atp5f1c ATP synthase subunit gamma, Danio rerio

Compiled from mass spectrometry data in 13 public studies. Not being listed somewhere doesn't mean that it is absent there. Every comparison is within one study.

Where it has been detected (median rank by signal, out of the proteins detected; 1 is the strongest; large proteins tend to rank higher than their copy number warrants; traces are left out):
heart atrium; #54 of 830 (1 study)
liver; #290 of 3000 (2 studies, 260 to 320)
PAC2 cells; #420 of 6400 (1 study)
embryo; #280 of 1500 (3 studies, 220 to 640)
gastrointestinal tract; #370 of 1700 (1 study)
sperm; #640 of 4700 (1 study)
tectum and habenula; #270 of 720 (1 study)
medulla oblongata; #260 of 580 (1 study)
telencephalon; #310 of 700 (1 study)
testis; #530 of 1100 (1 study)
eye; #700 of 1700 (2 studies, 140 to 1300)

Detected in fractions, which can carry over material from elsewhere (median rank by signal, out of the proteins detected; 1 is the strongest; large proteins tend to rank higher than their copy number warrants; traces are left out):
brain, myelin; #120 of 480 (1 study)
retina photoreceptors, outer segments; #250 of 1000 (1 study)